Title: Interleukin-4 versus untreated wild-type immortalized mouse microglial (IMG) cells

Interleukin-4 is a type 2 cytokine that pushes macrophages and microglia toward an alternative activation state associated with tissue repair and dampened inflammation. Wild-type immortalized adult mouse microglial cells were treated with 30 ng/mL interleukin-4 for 24 hours and compared with untreated cells.

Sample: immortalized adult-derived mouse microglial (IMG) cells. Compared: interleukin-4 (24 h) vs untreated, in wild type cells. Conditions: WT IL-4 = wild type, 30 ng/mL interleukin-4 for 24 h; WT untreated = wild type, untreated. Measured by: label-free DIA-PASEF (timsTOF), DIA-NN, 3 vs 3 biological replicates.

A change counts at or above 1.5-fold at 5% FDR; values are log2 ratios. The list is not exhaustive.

Of 8101 proteins tested, 54 were higher and 33 lower in “WT IL-4” than in “WT untreated”.

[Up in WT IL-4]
gene_name	log2_fold_change	consistent_replicates
Mrc1	+3.7	3/3
Cd74	+3.4	3/3
Clec10a	+2.8	3/3
Slc7a2	+2.2	3/3
Homez	+1.8	2/2
Tlr8	+1.7	3/3
Sdc4	+1.7	3/3
Fcgr2	+1.7	3/3
Adgre1	+1.6	3/3
Dusp4	+1.6	3/3
Serpinb6b	+1.5	3/3
Clec4a3	+1.4	3/3
Cst7	+1.4	3/3
Smap2	+1.3	3/3
Dse	+1.2	3/3
Tanc2	+1.2	3/3
Cblb	+1.2	3/3
Cd274	+1.2	3/3
Arhgap12	+1.2	3/3
Dab2	+1.2	3/3
Igf1	+1.2	3/3
Ptgs1	+1.1	3/3
Wdfy2	+1.1	3/3
Mafb	+1.1	3/3
Znf609	+1.1	3/3
Wipf1	+1.0	3/3
Dhrs9	+1.0	3/3
Ifrd1	+1.0	3/3
Ak2	+0.9	3/3
C3	+0.9	3/3
Raph1	+0.9	3/3
Tfrc	+0.9	3/3
Maco1	+0.9	3/3
Nfil3	+0.9	3/3
Baiap2	+0.9	3/3
Kank3	+0.9	3/3
Sgms1	+0.8	3/3
Lair1	+0.8	3/3
Necap1	+0.8	3/3
Tacc3	+0.8	3/3
Cd40	+0.8	3/3
Plxnd1	+0.8	3/3
Fyn	+0.8	3/3
Abcd2	+0.8	3/3
Ahnak	+0.7	3/3
Plekha3	+0.7	3/3
Snx29	+0.7	3/3
C3ar1	+0.7	3/3
Dock4	+0.7	3/3
Aven	+0.7	3/3
Man1a1	+0.7	3/3
Hfe	+0.7	3/3
Afdn	+0.6	3/3
Clcn5	+0.6	3/3

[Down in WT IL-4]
gene_name	log2_fold_change	consistent_replicates
Cd14	-1.7	3/3
Mpeg1	-1.5	3/3
Clec12a	-1.2	3/3
Tspan13	-1.2	3/3
Kcnj2	-1.2	3/3
Sema4d	-1.0	3/3
Cd81	-1.0	3/3
Pid1	-1.0	3/3
Tlr2	-1.0	3/3
Fn1	-1.0	3/3
Fgd3	-1.0	3/3
Slc44a1	-0.9	3/3
Spp1	-0.9	3/3
Cybb	-0.9	3/3
Clec4e	-0.8	3/3
Hck	-0.8	3/3
Itga6	-0.8	3/3
Btg1	-0.8	3/3
Tnfaip2	-0.8	3/3
Raet1b	-0.8	3/3
Hpse	-0.8	3/3
Fcgr4	-0.8	3/3
Cyria	-0.7	3/3
Ifitm3	-0.7	3/3
Ppp2ca	-0.7	3/3
Rap2a	-0.7	3/3
Sqor	-0.7	3/3
Rab7b	-0.7	3/3
Cyfip2	-0.7	3/3
Nrp1	-0.7	3/3
Iqgap2	-0.6	3/3
Epm2aip1	-0.6	3/3
Lrp1	-0.6	3/3

The strongest increases are the mannose receptor Mrc1 (13.4-fold), the MHC class II chaperone Cd74 and the lectin Clec10a, all hallmarks of interleukin-4-driven alternative activation. Pattern-recognition and pro-inflammatory proteins such as Cd14, Tlr2 and Nox2 (Cybb) are lower.